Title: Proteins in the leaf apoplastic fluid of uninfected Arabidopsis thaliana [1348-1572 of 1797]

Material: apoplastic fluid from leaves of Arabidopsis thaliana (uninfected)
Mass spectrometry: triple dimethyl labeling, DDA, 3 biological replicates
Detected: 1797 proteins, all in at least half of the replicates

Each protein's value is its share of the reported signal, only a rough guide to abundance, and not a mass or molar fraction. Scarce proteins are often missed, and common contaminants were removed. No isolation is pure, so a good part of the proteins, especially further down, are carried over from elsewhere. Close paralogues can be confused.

Protein kinase superfamily protein (ATMRK1): 11 ppm; Large ribosomal subunit protein eL18y (RPL18B): 11 ppm; Thiohydroximate-O-sulfate sulfur/sulfate-lyase (nitrile-forming) NSP5 (NSP5): 11 ppm; Chlorophyll a-b binding protein 3, chloroplastic (LHCB3): 11 ppm; NADPH-dependent aldehyde reductase-like protein, chloroplastic (At3g03980): 11 ppm; Glutamyl-tRNA(Gln) amidotransferase subunit B, chloroplastic/mitochondrial (GATB): 11 ppm, seen in 2 of 3; Thiosulfate/3-mercaptopyruvate sulfurtransferase 1, mitochondrial (STR1): 11 ppm; Pectinesterase inhibitor 12 (PMEI12): 11 ppm; Acetamidase/Formamidase family protein (At4g37560): 11 ppm; Uncharacterized GPI-anchored protein At4g28100 (At4g28100): 11 ppm; Superoxide dismutase [Fe] 3, chloroplastic (FSD3): 11 ppm; 3-hydroxyisobutyryl-CoA hydrolase 1 (CHY1): 11 ppm.
Leucine-rich repeat protein 1 (LRR1): 11 ppm; Small ribosomal subunit protein eS19z (RPS19A): 11 ppm, seen in 2 of 3; Transaldolase (T28K15.4): 11 ppm; Polyadenylate-binding protein 4 (PAB4): 11 ppm; Proliferating cellular nuclear antigen 1 (PCNA/PCNA2): 11 ppm; Paraxanthine methyltransferase 1 (PXMT1): 11 ppm, seen in 2 of 3; Glutamate--tRNA ligase, chloroplastic/mitochondrial (OVA3): 11 ppm, seen in 2 of 3; LysM domain-containing GPI-anchored protein 3 (LYM3): 11 ppm; L-lactate dehydrogenase (dl4665w): 11 ppm; GDSL esterase/lipase At1g28660 (At1g28660): 11 ppm; Inactive GDSL esterase/lipase-like protein 23 (GLL23): 11 ppm; Polyadenylate-binding protein RBP45C (RBP45C): 11 ppm.
Chaperonin CPN60-like 1, mitochondrial (At2g33210): 11 ppm; Aspartic proteinase A1 (APA1): 11 ppm; AIG2-like protein D (AIG2LD): 11 ppm; PITH domain-containing protein At3g04780 (At3g04780): 11 ppm; Costars family protein At4g33640 (At4g33640): 11 ppm; Large ribosomal subunit protein uL30x (RPL7C/RPL7D): 11 ppm, seen in 2 of 3; Alpha/beta-Hydrolases superfamily protein (At2g24280): 11 ppm; AT4g37300/C7A10_60 (MEE59): 10 ppm, seen in 2 of 3; Aspartate aminotransferase, cytoplasmic isozyme 1 (ASP2): 10 ppm, seen in 2 of 3; Sodium/calcium exchanger NCL (NCL): 10 ppm; Eukaryotic translation initiation factor 2 subunit alpha homolog (At2g40290): 10 ppm; Elongation factor 1-delta 1 (At1g30230/At2g18110): 10 ppm.
Eukaryotic aspartyl protease family protein (At1g05840): 10 ppm; Topless-related protein 4 (TPR4/TPR1): 10 ppm; Calcium-binding EF-hand family protein (At2g44310): 10 ppm; Protein BOLA4, chloroplastic/mitochondrial (BOLA4): 10 ppm, seen in 2 of 3; Peroxidase 38 (PER38): 10 ppm; Synaptotagmin-1 (SYT1): 10 ppm; Protein DJ-1 homolog B (DJ1B): 10 ppm, seen in 2 of 3; Xanthine dehydrogenase 1 (XDH1/XDH2): 10 ppm; Glycine--tRNA ligase, chloroplastic/mitochondrial 2 (EDD1): 10 ppm; At5g26330 (At5g26330): 10 ppm; Importin subunit alpha-2 (IMPA2): 10 ppm, seen in 2 of 3; Dihydrolipoyllysine-residue acetyltransferase component 2 of pyruvate dehydrogenase complex, mitochondrial (At3g13930): 10 ppm.
Eukaryotic translation initiation factor 3 subunit D (TIF3D1): 9.9 ppm, seen in 2 of 3; Protein CutA, chloroplastic (CUTA): 9.9 ppm; DUF1499 family protein (At3g60810): 9.8 ppm, seen in 2 of 3; Eukaryotic initiation factor 4A-2 (TIF4A-2): 9.8 ppm; Purple acid phosphatase 3 (PAP3): 9.7 ppm, seen in 2 of 3; Gamma-aminobutyrate transaminase POP2, mitochondrial (POP2): 9.7 ppm; Pyruvate kinase (At3g52990): 9.7 ppm, seen in 2 of 3; Beta-amylase 3, chloroplastic (BAM3): 9.7 ppm, seen in 2 of 3; ATPase 11, plasma membrane-type (AHA11/AHA4): 9.6 ppm, seen in 2 of 3; Peroxidase 4 (PER4): 9.6 ppm; Translocase of chloroplast 159, chloroplastic (TOC159): 9.5 ppm; Thiosulfate sulfurtransferase 16, chloroplastic (STR16): 9.5 ppm.
Uncharacterized protein At4g15545 (At4g15545): 9.5 ppm, seen in 2 of 3; Probable amidase At4g34880 (At4g34880): 9.5 ppm; Enoyl-CoA delta isomerase 3 (ECI3): 9.4 ppm; Vesicle-associated membrane protein 711 (VAMP711): 9.4 ppm; GEM-like protein 1 (FIP1): 9.4 ppm; L-gulonolactone oxidase 3 (GULLO3): 9.3 ppm; HAD-superfamily hydrolase, subfamily IG, 5-nucleotidase (At5g48960): 9.3 ppm, seen in 2 of 3; Protein trichome birefringence-like 45 (TBL45): 9.3 ppm, seen in 2 of 3; Thiol protease aleurain-like (At3g45310): 9.3 ppm; Uroporphyrinogen-III synthase, chloroplastic (UROS): 9.3 ppm; Nudix hydrolase 1 (NUDT1): 9.3 ppm; Eukaryotic translation initiation factor 3 subunit J (At5g37475): 9.3 ppm.
Phosphoglycolate phosphatase 2 (PGLP2): 9.3 ppm; Ricin B-like lectin EULS3 (EULS3): 9.2 ppm; Ran-binding protein 1 homolog a (RANBP1A): 9.1 ppm, seen in 2 of 3; Leucine-rich repeat (LRR) family protein (At3g17640): 9.1 ppm, seen in 2 of 3; Calcium-transporting ATPase 8, plasma membrane-type (ACA8): 9.1 ppm; Alkaline-phosphatase-like family protein (T16L4.210): 9.1 ppm; Adenine nucleotide alpha hydrolases-like superfamily protein (At3g53990): 9.1 ppm, seen in 2 of 3; 4-hydroxyphenylpyruvate dioxygenase (HPD): 9.1 ppm; Aspartate-semialdehyde dehydrogenase (At1g14810): 9 ppm; GDSL esterase/lipase At5g45670 (At5g45670): 9 ppm; Methylenetetrahydrofolate reductase (NADH) 2 (MTHFR2): 9 ppm; ATP-dependent 6-phosphofructokinase 5, chloroplastic (PFK5): 8.9 ppm, seen in 2 of 3.
CAP-gly domain linker (At2g39300): 8.9 ppm, seen in 2 of 3; Tryptophan--tRNA ligase, cytoplasmic (At3g04600): 8.8 ppm; Probable xyloglucan endotransglucosylase/hydrolase protein 25 (XTH25): 8.7 ppm; Chaperone protein ClpB3, chloroplastic (CLPB3): 8.6 ppm; Aquaporin PIP1-3 (PIP1-3): 8.6 ppm; 3-dehydroquinate synthase (At3g28760): 8.6 ppm, seen in 2 of 3; Acyltransferase-like protein (At5g39080): 8.6 ppm, seen in 2 of 3; UFD1: 8.6 ppm, seen in 2 of 3; Maf-like protein (At5g66550): 8.5 ppm; 26S proteasome regulatory subunit 8 homolog A (RPT6A/RPT6B): 8.5 ppm, seen in 2 of 3; Thylakoid lumenal 16.5 kDa protein, chloroplastic (At4g02530): 8.5 ppm, seen in 2 of 3; HXXXD-type acyl-transferase family protein (T8P19.230): 8.5 ppm.
Histidinol-phosphate aminotransferase 2, chloroplastic (HISN6B/HISN6A): 8.5 ppm, seen in 2 of 3; Citrate synthase 4, mitochondrial (CSY4): 8.5 ppm, seen in 2 of 3; Phototropin-1 (PHOT1): 8.5 ppm, seen in 2 of 3; At5g24165 (At5g24165): 8.5 ppm, seen in 2 of 3; 26S proteasome non-ATPase regulatory subunit 1 homolog A (RPN2A): 8.4 ppm, seen in 2 of 3; GrpE protein homolog (EMB1241): 8.4 ppm, seen in 2 of 3; Serine carboxypeptidase-like 10 (SCPL10): 8.3 ppm; Glucan endo-1,3-beta-glucosidase 1 (At1g11820): 8.3 ppm, seen in 2 of 3; Small ribosomal subunit protein uS12y (RPS23B/RPS23A): 8.3 ppm, seen in 2 of 3; Heat shock 70 kDa protein 9, mitochondrial (HSP70-9): 8.2 ppm, seen in 2 of 3; ATP-dependent Clp protease proteolytic subunit-related protein 2, chloroplastic (CLPR2): 8.2 ppm, seen in 2 of 3; Beta-glucosidase 15 (BGLU15): 8.2 ppm.
2-hydroxyacyl-CoA lyase (HACL): 8.2 ppm, seen in 2 of 3; Dihydrodipicolinate reductase-like protein CRR1, chloroplastic (DAPB3): 8.2 ppm; Selenium-binding protein 2 (SBP2): 8.1 ppm, seen in 2 of 3; GDSL esterase/lipase At5g55050 (At5g55050): 8.1 ppm, seen in 2 of 3; Translin family protein (At2g37020): 8.1 ppm; Tyrosine-protein phosphatase RLPH2 (RLPH2): 8.1 ppm; Small COPII coat GTPase SAR1B (SAR1B/SAR1A): 8.1 ppm; Serine carboxypeptidase-like 25 (SCPL25): 8 ppm; Probable inactive receptor kinase At5g16590 (At5g16590): 8 ppm; Photosystem I P700 chlorophyll a apoprotein A1 (psaA): 8 ppm, seen in 2 of 3; Eukaryotic aspartyl protease family protein (At2g39710): 8 ppm; Gamma-glutamyl peptidase 1 (GGP1): 8 ppm, seen in 2 of 3.
Ureidoglycolate hydrolase (UAH): 8 ppm, seen in 2 of 3; Thioredoxin H4 (TRX4): 7.9 ppm, seen in 2 of 3; Plastidial pyruvate kinase 2 (PKP2): 7.9 ppm, seen in 2 of 3; Serine hydroxymethyltransferase 3, chloroplastic (SHM3): 7.8 ppm, seen in 2 of 3; AmmeMemoRadiSam system protein B (At2g25280): 7.8 ppm; Peroxidase 63 (PER63): 7.8 ppm; BTB/POZ domain-containing protein At3g50840 (At3g50840): 7.8 ppm, seen in 2 of 3; ATP phosphoribosyltransferase 2, chloroplastic (HISN1B): 7.8 ppm, seen in 2 of 3; Fasciclin-like arabinogalactan protein 17 (FLA17): 7.7 ppm, seen in 2 of 3; Glutathione gamma-glutamylcysteinyltransferase 1 (PCS1): 7.6 ppm; Asparagine--tRNA ligase, chloroplastic/mitochondrial (SYNO): 7.6 ppm; Transcription factor Pur-alpha 1 (PURA1): 7.5 ppm, seen in 2 of 3.
Alanine--glyoxylate aminotransferase 2 homolog 1, mitochondrial (AGT2): 7.5 ppm, seen in 2 of 3; Stress-induced protein KIN1 (KIN1): 7.5 ppm, seen in 2 of 3; Peroxisomal fatty acid beta-oxidation multifunctional protein MFP2 (MFP2): 7.5 ppm, seen in 2 of 3; Protein C2-DOMAIN ABA-RELATED 7 (CAR7): 7.4 ppm; Multicopper oxidase LPR2 (LPR2): 7.4 ppm, seen in 2 of 3; Isoaspartyl peptidase/L-asparaginase 1 (At5g08100): 7.4 ppm, seen in 2 of 3; Cytochrome b5 isoform A (CB5-A): 7.4 ppm; 1-(5-phosphoribosyl)-5-[(5-phosphoribosylamino)methylideneamino] imidazole-4-carboxamide isomerase HISN3, chloroplastic (HISN3): 7.4 ppm, seen in 2 of 3; Small ribosomal subunit protein eS21z (RPS21B): 7.4 ppm, seen in 2 of 3; 26S proteasome non-ATPase regulatory subunit 3 homolog A (RPN3A): 7.4 ppm, seen in 2 of 3; Probable inactive purple acid phosphatase 29 (PAP29): 7.4 ppm, seen in 2 of 3; Tryptophan--tRNA ligase, chloroplastic/mitochondrial (OVA4): 7.4 ppm.
WD-40 repeat-containing protein MSI4 (MSI4/MSI5): 7.3 ppm; Patched family protein (At4g38350): 7.3 ppm, seen in 2 of 3; Aspartyl protease family protein 2 (APF2): 7.3 ppm; Probable calcium-binding protein CML20 (CML20): 7.2 ppm; Protein STRICTOSIDINE SYNTHASE-LIKE 11 (SSL11): 7.2 ppm; Probable xyloglucan endotransglucosylase/hydrolase protein 11 (XTH11): 7.1 ppm; 4-hydroxy-tetrahydrodipicolinate synthase 1, chloroplastic (DHDPS1): 7.1 ppm, seen in 2 of 3; Endonuclease 2 (ENDO2): 7.1 ppm; Large ribosomal subunit protein eL38z/eL38y (RPL38A): 7.1 ppm, seen in 2 of 3; Indole-3-glycerol phosphate synthase, chloroplastic (IGPS): 7 ppm; Chlorophyllase-1 (CLH1): 7 ppm; Adenylate kinase 5, chloroplastic (At5g35170): 7 ppm.
Uricase (At2g26230): 7 ppm; Probable pectinesterase/pectinesterase inhibitor 32 (PME32): 7 ppm; AP3-complex subunit beta-A (AP3BA): 7 ppm, seen in 2 of 3; Polyadenylate-binding protein RBP47B' (RBP47B'): 7 ppm; Peroxidase 19 (PER19): 6.9 ppm, seen in 2 of 3; Calcium-transporting ATPase 4, plasma membrane-type (ACA4): 6.9 ppm, seen in 2 of 3; Large ribosomal subunit protein uL11z (RPL12A/RPL12B/RPL12C): 6.8 ppm, seen in 2 of 3; Peroxidase 58 (PER58): 6.8 ppm; Homoserine kinase (HSK): 6.8 ppm, seen in 2 of 3; Vegetative storage protein 1 (VSP1): 6.8 ppm, seen in 2 of 3; Subtilisin-like protease SBT3.3 (SBT3.3): 6.8 ppm, seen in 2 of 3; AT2G45990 protein (At2g45990): 6.8 ppm, seen in 2 of 3.
26S proteasome non-ATPase regulatory subunit 6 homolog (RPN7): 6.7 ppm; Peroxidase 67 (PER67): 6.7 ppm, seen in 2 of 3; Vacuolar-sorting receptor 4 (VSR4): 6.7 ppm, seen in 2 of 3; AIG2-like protein C (AIG2LC): 6.6 ppm, seen in 2 of 3; Stearoyl-[acyl-carrier-protein] 9-desaturase 5, chloroplastic (S-ACP-DES5/S-ACP-DES1): 6.6 ppm; Tropinone reductase homolog At2g29290 (At2g29290/At2g29370): 6.6 ppm; Malonate--CoA ligase (AAE13): 6.6 ppm; T-complex protein 1 subunit beta (CCT2): 6.6 ppm, seen in 2 of 3; At3g05990 (LLR3): 6.5 ppm; Aspartate--tRNA ligase, chloroplastic/mitochondrial (At4g33760): 6.5 ppm; Co-chaperone protein p23-1 (P23-1): 6.5 ppm, seen in 2 of 3; Splicing factor U2af large subunit B (U2AF65B): 6.5 ppm, seen in 2 of 3.
Non-canonical heme oxygenase HOZ, chloroplastic (HOZ): 6.4 ppm, seen in 2 of 3; Phosphomannomutase (PMM): 6.4 ppm, seen in 2 of 3; Small nuclear ribonucleoprotein SmD3b (SMD3B/SMD3A/At1g20600): 6.4 ppm; soluble epoxide hydrolase (F24M12.40): 6.4 ppm; Probable carboxylesterase 7 (CXE7): 6.4 ppm, seen in 2 of 3; Novel plant SNARE 13 (NPSN13/NPSN12): 6.4 ppm; Large ribosomal subunit protein bL21c (RPL21): 6.4 ppm; Vacuolar protein sorting-associated protein 26A (VPS26A/VPS26B): 6.3 ppm; Ubiquitin-fold modifier-conjugating enzyme 1 (At1g27530): 6.3 ppm; UPF0603 protein At1g54780, chloroplastic (At1g54780): 6.3 ppm; Glutathione S-transferase U13 (GSTU13): 6.3 ppm; Methionine--tRNA ligase, cytoplasmic (At4g13780): 6.3 ppm.
ATP-citrate synthase alpha chain protein 3 (ACLA-3): 6.2 ppm; Phosphoglucan, water dikinase, chloroplastic (GWD3): 6.2 ppm, seen in 2 of 3; Cysteine proteinase inhibitor 3 (CYS3): 6.2 ppm, seen in 2 of 3; ATP-citrate synthase alpha chain protein 1 (ACLA-1): 6.2 ppm; At1g12570 (At1g12570): 6.2 ppm, seen in 2 of 3; Acetylglutamate kinase, chloroplastic (NAGK): 6.2 ppm, seen in 2 of 3; Heterodimeric geranylgeranyl pyrophosphate synthase large subunit 1, chloroplastic (GGPPS1): 6.2 ppm, seen in 2 of 3; Cytochrome b559 subunit beta (psbF): 6.1 ppm, seen in 2 of 3; Large ribosomal subunit protein eL13x (RPL13D): 6.1 ppm, seen in 2 of 3; GrpE protein homolog (F7F23.11): 6.1 ppm, seen in 2 of 3; ATP-dependent Clp protease proteolytic subunit-related protein 4, chloroplastic (CLPR4): 6.1 ppm, seen in 2 of 3; Putative L-ascorbate peroxidase 6 (APX6): 6 ppm.
Protein MANNAN SYNTHESIS-RELATED 2 (MSR2): 6 ppm, seen in 2 of 3; Topless-related protein 2 (TPR2): 6 ppm; Probable glutamate carboxypeptidase LAMP1 (LAMP1): 6 ppm; Beta-galactosidase 17 (BGAL17): 5.9 ppm, seen in 2 of 3; Photosystem II stability/assembly factor HCF136, chloroplastic (HCF136): 5.9 ppm, seen in 2 of 3; Thioredoxin H2 (TRX2): 5.9 ppm, seen in 2 of 3; Dihydropyrimidine dehydrogenase (NADP(+)), chloroplastic (PYD1): 5.9 ppm, seen in 2 of 3; AT0ZI1 protein (ATOZI1): 5.8 ppm, seen in 2 of 3; Probable carbohydrate esterase At4g34215 (At4g34215): 5.8 ppm, seen in 2 of 3; High mobility group B protein 3 (HMGB3/HMGB2): 5.8 ppm, seen in 2 of 3; Eukaryotic aspartyl protease family protein (F15E12.7): 5.7 ppm; Oxysterol-binding protein-related protein 3C (ORP3C): 5.7 ppm.
Glutamyl-tRNA(Gln) amidotransferase subunit C, chloroplastic/mitochondrial (GATC): 5.6 ppm, seen in 2 of 3; Pectate lyase (At3g55140): 5.6 ppm; Phospholipase D delta (PLDDELTA): 5.6 ppm, seen in 2 of 3; Glucan endo-1,3-beta-D-glucosidase (T11I18.12): 5.6 ppm; Aspartate--tRNA ligase 2, cytoplasmic (IBI1): 5.6 ppm, seen in 2 of 3; 26S proteasome non-ATPase regulatory subunit 7 homolog A (RPN8A/RPN8B): 5.6 ppm; Peroxiredoxin-2F, mitochondrial (PRXIIF): 5.5 ppm, seen in 2 of 3; Probable receptor-like protein kinase At2g23200 (At2g23200): 5.5 ppm; Molybdopterin biosynthesis protein CNX1 (CNX1): 5.5 ppm.